PBANKA_1437300 endoplasmin, putative in Plasmodium berghei

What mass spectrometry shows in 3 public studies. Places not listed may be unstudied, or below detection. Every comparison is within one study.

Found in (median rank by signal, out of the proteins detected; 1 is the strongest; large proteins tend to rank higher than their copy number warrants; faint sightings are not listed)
* schizonts	no. 9 of 1800 (1 study)
* zygotes	no. 17 of 1200 (1 study)
* salivary gland (Anopheles gambiae with Plasmodium berghei)	no. 590 of 3000 (1 study)

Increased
* salivary glands of adult female Anopheles gambiae mosquitoes | Plasmodium berghei infection vs uninfected | quantified only in P. berghei infected (n=3)